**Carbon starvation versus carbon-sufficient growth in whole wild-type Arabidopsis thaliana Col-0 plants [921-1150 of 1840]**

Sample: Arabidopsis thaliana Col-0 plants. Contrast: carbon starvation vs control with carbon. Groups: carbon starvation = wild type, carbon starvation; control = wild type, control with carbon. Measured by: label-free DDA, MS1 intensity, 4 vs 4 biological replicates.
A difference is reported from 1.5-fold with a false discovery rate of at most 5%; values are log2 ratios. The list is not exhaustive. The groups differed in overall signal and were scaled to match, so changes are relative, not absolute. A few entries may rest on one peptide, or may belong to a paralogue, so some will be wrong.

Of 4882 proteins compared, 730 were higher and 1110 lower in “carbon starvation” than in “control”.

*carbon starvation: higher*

| Gene | Protein name | Log2 ratio |
| --- | --- | --- |
| KCS19 | 3-ketoacyl-CoA synthase 19 | +0.9 |
| RBSK | Ribokinase | +0.9 |
| DOX1 | Alpha-dioxygenase 1 | +0.9 |
| At1g15230 | Uncharacterized protein | +0.9 |
| At2g20690 | Riboflavin synthase | +0.9 |
| AT4G10030.1 | Alpha/beta hydrolase domain 11 | +0.9 |
| rpoA | DNA-directed RNA polymerase subunit alpha | +0.9 |
| At5g03905 | Iron-sulfur assembly protein IscA-like 2, mitochondrial | +0.9 |
| NUDT7 | Nudix hydrolase 7 | +0.8 |
| At4g13860 | RNA-binding (RRM/RBD/RNP motifs) family protein | +0.8 |
| At1g77060 | Carboxyvinyl-carboxyphosphonate phosphorylmutase, chloroplastic | +0.8 |
| AT1G51850.2 | stress induced factor 2 | +0.8 |
| DAAT | D-amino-acid transaminase, chloroplastic | +0.8 |
| ALDH12A1 | Delta-1-pyrroline-5-carboxylate dehydrogenase 12A1, mitochondrial | +0.8 |
| CBSDUF1 | DUF21 domain-containing protein At4g14240 | +0.8 |
| ZFWD2 | Zinc finger CCCH domain-containing protein 63 | +0.8 |
| HIR3 | Hypersensitive-induced response protein 3 | +0.8 |
| AHA3 | ATPase 3, plasma membrane-type | +0.8 |
| LTPG31 | Non-specific lipid transfer protein GPI-anchored 31 | +0.8 |
| ENODL14 | Early nodulin-like protein 14 | +0.8 |
| PIP1-5 | Probable aquaporin PIP1-5 | +0.8 |
| MSI4 | WD-40 repeat-containing protein MSI4 | +0.8 |
| PER23 | Peroxidase 23 | +0.8 |
| PIP1-2 | Aquaporin PIP1-2 | +0.8 |
| NET1D | Protein NETWORKED 1D | +0.8 |
| MTK | Methylthioribose kinase | +0.8 |
| CuAOgamma1 | Amine oxidase [copper-containing] gamma 1 | +0.8 |
| At4g36750 | Probable NAD(P)H dehydrogenase (quinone) FQR1-like 2 | +0.8 |
| RBG5 | Glycine-rich RNA-binding protein 5, mitochondrial | +0.8 |
| GCP2 | Gamma-tubulin complex component 2 | +0.8 |
| LCD | L-cysteine desulfhydrase | +0.8 |
| FD2 | Ferredoxin-2, chloroplastic | +0.8 |
| 2ODDC23.2 | Homoarginine-6-hydroxylase 2-ODD-C23.2 | +0.8 |
| At2g27360 | GDSL esterase/lipase At2g27360 | +0.8 |
| RBP47C' | Polyadenylate-binding protein RBP47C' | +0.8 |
| SUS1 | Sucrose synthase 1 | +0.8 |
| ACX1 | Peroxisomal acyl-coenzyme A oxidase 1 | +0.8 |
| CHL | Chloroplastic lipocalin | +0.8 |
| RPL13 | Large ribosomal subunit protein uL13c | +0.8 |
| PEX11E | Peroxisomal membrane protein 11E | +0.8 |
| BGLU21 | Beta-glucosidase 21 | +0.8 |
| MSRB3 | Peptide methionine sulfoxide reductase B3 | +0.8 |
| At3g22120 | cell wall-plasma membrane linker protein | +0.8 |
| ATG7 | Ubiquitin-like modifier-activating enzyme atg7 | +0.8 |
| At5g07860 | HXXXD-type acyl-transferase family protein | +0.8 |
| At2g21620 | RESPONSIVE TO DESICCATION 2 | +0.8 |
| SCPL49 | Serine carboxypeptidase-like 49 | +0.8 |
| RPL21M | Large ribosomal subunit protein bL21m | +0.8 |
| PER34 | Peroxidase 34 | +0.8 |
| At5g35200 | Putative clathrin assembly protein At5g35200 | +0.8 |
| AT5G38530.1 | tryptophan synthase beta type 2 | +0.8 |
| GC1 | Epimerase family protein SDR39U1 homolog, chloroplastic | +0.8 |
| At5g20550 | (thale cress) hypothetical protein | +0.8 |
| At4g33120 | Uncharacterized protein | +0.8 |
| MSD1 | Superoxide dismutase [Mn] 1, mitochondrial | +0.8 |
| CLPP5 | ATP-dependent Clp protease proteolytic subunit 5, chloroplastic | +0.8 |
| At5g67290 | Uncharacterized protein At5g67290 | +0.8 |
| TPS9 | Probable alpha,alpha-trehalose-phosphate synthase [UDP-forming] 9 | +0.8 |
| COI1 | Coronatine-insensitive protein 1 | +0.8 |
| GRF8 | 14-3-3-like protein G-BOX factor 14 kappa | +0.8 |
| ECH2 | Enoyl-CoA hydratase 2, peroxisomal | +0.8 |
| TIL | Temperature-induced lipocalin-1 | +0.8 |
| CYP19-3 | Peptidyl-prolyl cis-trans isomerase CYP19-3 | +0.8 |
| GH3.17 | Indole-3-acetic acid-amido synthetase GH3.17 | +0.8 |
| At1g66070 | Eukaryotic translation initiation factor 3 subunit J | +0.8 |
| CINV1 | Alkaline/neutral invertase CINV1 | +0.8 |
| At3g54760 | RNA recognition motif-containing protein 1 | +0.8 |
| AT2G32090.1 | Glyoxalase I-Like | +0.8 |
| HCF107 | Protein high chlorophyll fluorescent 107 | +0.8 |
| At3g60510 | 3-hydroxyisobutyryl-CoA hydrolase-like protein 1, mitochondrial | +0.8 |
| WDR55 | WD repeat-containing protein 55 | +0.8 |
| CAT2 | Catalase-2 | +0.8 |
| PIP2-7 | Aquaporin PIP2-7 | +0.8 |
| TL17 | Thylakoid lumenal 17.4 kDa protein, chloroplastic | +0.8 |
| clpP1 | Chloroplastic ATP-dependent Clp protease proteolytic subunit 1 | +0.8 |
| HNL | Alpha-hydroxynitrile lyase | +0.8 |
| PEX11D | Peroxisomal membrane protein 11D | +0.8 |
| GSTU25 | Glutathione S-transferase U25 | +0.8 |
| GDPD2 | Glycerophosphodiester phosphodiesterase GDPD2 | +0.8 |
| PAP2 | Probable plastid-lipid-associated protein 2, chloroplastic | +0.8 |
| RGLG4 | E3 ubiquitin-protein ligase RGLG4 | +0.8 |
| MLP43 | MLP-like protein 43 | +0.8 |
| UGT85A2 | UDP-glycosyltransferase 85A2 | +0.8 |
| CBP60B | Calmodulin-binding protein 60 B | +0.8 |
| At5g44730 | (thale cress) hypothetical protein | +0.8 |
| CRTISO | Prolycopene isomerase, chloroplastic | +0.8 |
| At3g09580 | (thale cress) hypothetical protein | +0.8 |
| TRX1 | Thioredoxin H1 | +0.8 |
| APP1 | Aminopeptidase P1 | +0.8 |
| At3g60340 | Palmitoyl-protein thioesterase 1 | +0.8 |
| At2g27730 | Uncharacterized protein At2g27730, mitochondrial | +0.8 |
| At5g49980 | Transport inhibitor response 1-like protein | +0.8 |
| CYP22 | Peptidyl-prolyl cis-trans isomerase CYP22 | +0.8 |
| AT4G32210.1 | succinate dehydrogenase 3-2 | +0.8 |
| At2g18690 | Transmembrane protein | +0.8 |
| At1g28580 | GDSL esterase/lipase At1g28580 | +0.8 |
| GDPD5 | Glycerophosphodiester phosphodiesterase GDPD5 | +0.7 |
| VPS29 | Vacuolar protein sorting-associated protein 29 | +0.7 |
| DLD | D-lactate dehydrogenase [cytochrome], mitochondrial | +0.7 |
| FH | Frataxin, mitochondrial | +0.7 |
| SKU5 | Monocopper oxidase-like protein SKU5 | +0.7 |
| ZEP | Zeaxanthin epoxidase, chloroplastic | +0.7 |
| At3g51890 | Clathrin light chain 3 | +0.7 |
| At3g60440 | Phosphoglycerate mutase family protein | +0.7 |
| PCNA2 | Proliferating cell nuclear antigen 2 | +0.7 |
| AT2G40316.1 |  | +0.7 |
| ENODL15 | Early nodulin-like protein 15 | +0.7 |
| MPK6 | Mitogen-activated protein kinase 6 | +0.7 |
| ENODL2 | Early nodulin-like protein 2 | +0.7 |
| EMB2360 | Glutathione reductase, chloroplastic | +0.7 |
| CYP20-3 | Peptidyl-prolyl cis-trans isomerase CYP20-3, chloroplastic | +0.7 |
| At3g16190 | Probable inactive nicotinamidase At3g16190 | +0.7 |
| RPL13D | Large ribosomal subunit protein eL13x | +0.7 |
| At2g16460 | Uncharacterized protein | +0.7 |
| PRXIID | Peroxiredoxin-2D | +0.7 |

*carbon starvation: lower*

| Symbol | Description | Log2 ratio |
| --- | --- | --- |
| AT4G30720.1 | PIGMENT DEFECTIVE 327 | -1.3 |
| MTERF6 | Transcription termination factor MTERF6, chloroplastic/mitochondrial | -1.3 |
| TIF3F1 | Eukaryotic translation initiation factor 3 subunit F | -1.3 |
| SOT8 | Cytosolic sulfotransferase 8 | -1.3 |
| At5g45950 | GDSL esterase/lipase At5g45950 | -1.3 |
| At4g13350 | NSP (nuclear shuttle protein)-interacting GTPase | -1.3 |
| At1g04170 | eukaryotic translation initiation factor 2 gamma subunit | -1.3 |
| At1g16810 | (thale cress) hypothetical protein | -1.3 |
| At4g11860 | Uncharacterized protein AT4g11860 | -1.3 |
| AT2G45730.1 | tRNA methyltransferase 6 | -1.3 |
| AT4G39040.1 | CRM family member subfamily 4 | -1.3 |
| At1g17220 | Translation initiation factor IF-2, chloroplastic | -1.3 |
| At1g60070 | AP-1 complex subunit gamma-2 | -1.3 |
| CFM3A | CRM-domain containing factor CFM3A, chloroplastic/mitochondrial | -1.3 |
| SSL10 | Protein STRICTOSIDINE SYNTHASE-LIKE 10 | -1.3 |
| At3g15410 | Leucine-rich repeat (LRR) family protein | -1.3 |
| At1g27020 | 2-oxoadipate dioxygenase/decarboxylase | -1.3 |
| AT3G12670.1 | CTP synthase 2, embryo defective 2742 | -1.3 |
| PAM16L2 | Mitochondrial import inner membrane translocase subunit PAM16 like 2 | -1.3 |
| At4g22690 | cytochrome P450, family 706, subfamily A, polypeptide 1 | -1.3 |
| AT4G22010.1 | SKU5 similar 4 | -1.3 |
| At1g18660 | IAN9-ASSOCIATED PROTEIN1 | -1.3 |
| BHP | Serine/threonine-protein kinase 12 | -1.3 |
| At1g65270 | ER membrane protein complex subunit 10 | -1.3 |
| VCR | Varicose-related protein | -1.3 |
| At2g10940 | At2g10940/F15K19.1 | -1.3 |
| SR45 | Serine/arginine-rich splicing factor SR45 | -1.3 |
| At2g36480 | Uncharacterized protein At2g36480 | -1.3 |
| CRR41 | Protein CHLORORESPIRATORY REDUCTION 41, chloroplastic | -1.3 |
| RE | Protein RETICULATA, chloroplastic | -1.3 |
| FTSH5 | ATP-dependent zinc metalloprotease FTSH 5, chloroplastic | -1.3 |
| SSU2 | 3-isopropylmalate dehydratase small subunit 2 | -1.3 |
| APY1 | Apyrase 1 | -1.3 |
| AT1G70770.1 |  | -1.3 |
| At3g58180 | Deoxyhypusine hydroxylase | -1.2 |
| At5g05210 | AT5g05210/K2A11_8 | -1.2 |
| PEX5 | Peroxisome biogenesis protein 5 | -1.2 |
| SRK2A | Serine/threonine-protein kinase SRK2A | -1.2 |
| EMB514 | Protein EMBRYO DEFECTIVE 514 | -1.2 |
| At3g12760 | Defective in cullin neddylation protein | -1.2 |
| FLK | Flowering locus K homology domain | -1.2 |
| At5g11560 | ER membrane protein complex subunit 1 | -1.2 |
| AIH | Agmatine deiminase | -1.2 |
| At1g33810 | Uncharacterized protein | -1.2 |
| TIM10 | Mitochondrial import inner membrane translocase subunit TIM10 | -1.2 |
| APS3 | ATP-sulfurylase 3, chloroplastic | -1.2 |
| HHL1 | Protein HHL1, chloroplastic | -1.2 |
| AIM1 | Peroxisomal fatty acid beta-oxidation multifunctional protein AIM1 | -1.2 |
| APG3 | Peptide chain release factor APG3, chloroplastic | -1.2 |
| AGO10 | Protein argonaute 10 | -1.2 |
| At3g02200 | Eukaryotic translation initiation factor 3 subunit M | -1.2 |
| PPI1 | Proton pump-interactor 1 | -1.2 |
| TOC159 | Translocase of chloroplast 159, chloroplastic | -1.2 |
| PSBQ2 | Oxygen-evolving enhancer protein 3-2, chloroplastic | -1.2 |
| LPE1 | Protein LOW PHOTOSYNTHETIC EFFICIENCY 1, chloroplastic | -1.2 |
| ALY1 | THO complex subunit 4A | -1.2 |
| At3g11400 | eukaryotic translation initiation factor 3G1 | -1.2 |
| At5g44320 | Eukaryotic translation initiation factor 3 subunit D | -1.2 |
| OST3B | Probable dolichyl-diphosphooligosaccharide--protein glycosyltransferase subunit 3B | -1.2 |
| At1g76810 | Translation initiation factor IF-2 like protein | -1.2 |
| APS1 | ATP sulfurylase 1, chloroplastic | -1.2 |
| psbL | Photosystem II reaction center protein L | -1.2 |
| ARPC5A | Actin-related protein 2/3 complex subunit 5A | -1.2 |
| At1g31730 | AP-4 complex subunit epsilon | -1.2 |
| At2g37680 | Glucose-induced degradation-like protein | -1.2 |
| SRP19 | Signal recognition particle 19 kDa protein | -1.2 |
| FREE1 | Protein FREE1 | -1.2 |
| RABA1A | Ras-related protein RABA1a | -1.2 |
| At3g62360 | Uncharacterized protein At3g62360 | -1.2 |
| NFD2 | Protein NUCLEAR FUSION DEFECTIVE 2 | -1.2 |
| AP4M | AP-4 complex subunit mu | -1.2 |
| PRS3 | Ribose-phosphate pyrophosphokinase 3, chloroplastic | -1.2 |
| SEC24C | Protein transport protein SEC24 C | -1.2 |
| PAC | Protein PALE CRESS, chloroplastic | -1.2 |
| SP1L3 | Protein SPIRAL1-like 3 | -1.2 |
| MBS2 | Protein METHYLENE BLUE SENSITIVITY 2 | -1.2 |
| SAR1B | Small COPII coat GTPase SAR1B | -1.2 |
| At5g26710 | Glutamate--tRNA ligase, cytoplasmic | -1.2 |
| RCA | Ribulose bisphosphate carboxylase/oxygenase activase, chloroplastic | -1.2 |
| At3g58640 | non-specific serine/threonine protein kinase | -1.2 |
| ADT3 | Arogenate dehydratase 3, chloroplastic | -1.2 |
| MEFG2 | Elongation factor G-2, mitochondrial | -1.2 |
| ABCG35 | ABC transporter G family member 35 | -1.2 |
| CGS1 | Cystathionine gamma-synthase 1, chloroplastic | -1.2 |
| LHCA3 | Photosystem I chlorophyll a/b-binding protein 3-1, chloroplastic | -1.2 |
| FIM5 | Fimbrin-5 | -1.2 |
| MAM3 | Methylthioalkylmalate synthase 3, chloroplastic | -1.2 |
| CDKA-1 | Cyclin-dependent kinase A-1 | -1.2 |
| LIL3.1 | Light-harvesting complex-like protein 3 isotype 1, chloroplastic | -1.2 |
| SDR | Tropinone reductase homolog At2g29360 | -1.2 |
| SEC8 | Exocyst complex component SEC8 | -1.2 |
| At5g06220 | Uncharacterized protein At5g06220 | -1.2 |
| At5g15910 | NAD(P)-binding Rossmann-fold superfamily protein | -1.2 |
| NCBP | Eukaryotic translation initiation factor NCBP | -1.2 |
| At1g27170 | Disease resistance protein | -1.2 |
| TIM13 | Mitochondrial import inner membrane translocase subunit TIM13 | -1.2 |
| AIP2 | E3 ubiquitin-protein ligase AIP2 | -1.2 |
| At2g31240 | Putative kinesin light chain | -1.2 |
| At2g32850 | non-specific serine/threonine protein kinase | -1.2 |
| ATR1 | NADPH--cytochrome P450 reductase 1 | -1.2 |
| At2g31060 | EMBRYO DEFECTIVE 2785 | -1.2 |
| CLPC2 | Chaperone protein ClpC2, chloroplastic | -1.2 |
| AT3G50590.1 |  | -1.2 |
| IWS1 | Protein IWS1 homolog 1 | -1.2 |
| RH11 | DEAD-box ATP-dependent RNA helicase 11 | -1.2 |
| ERDJ2A | DnaJ protein ERDJ2A | -1.2 |
| CPP1 | Protein CHAPERONE-LIKE PROTEIN OF POR1, chloroplastic | -1.2 |
| LTP5 | Non-specific lipid-transfer protein 5 | -1.2 |
| At5g14790 | TOG domain-containing protein | -1.2 |
| LHCB4.1 | Chlorophyll a-b binding protein CP29.1, chloroplastic | -1.2 |
| TIF3B1 | Eukaryotic translation initiation factor 3 subunit B | -1.2 |
| SK2 | Shikimate kinase 2, chloroplastic | -1.2 |
| At1g24050 | At1g24050/T23E23_11 | -1.1 |
| At2g25970 | K Homology domain-containing protein | -1.1 |
| At5g13560 | At5g13560 | -1.1 |